**Yersinia pestis tdh, L-threonine 3-dehydrogenase [Q8ZJN2]**

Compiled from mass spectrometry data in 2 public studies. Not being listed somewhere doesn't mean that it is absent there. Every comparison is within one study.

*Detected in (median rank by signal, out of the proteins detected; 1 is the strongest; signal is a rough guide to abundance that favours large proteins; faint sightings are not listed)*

* flea proventriculus (Yersinia pestis with Xenopsylla cheopis)  #440 of 1300 (1 study)
* cultured cells  #520 of 1600 (1 study)

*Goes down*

* Yersinia pestis KIM10+ grown in LB broth at 21 °C to mid-exponential phase; hdfR deletion vs wild type, grown at 21 °C: 2× (n=5)
* Yersinia pestis KIM10+ grown in LB broth at 37 °C to mid-exponential phase; hdfR deletion vs wild type, grown at 37 °C: 1.6× (n=5)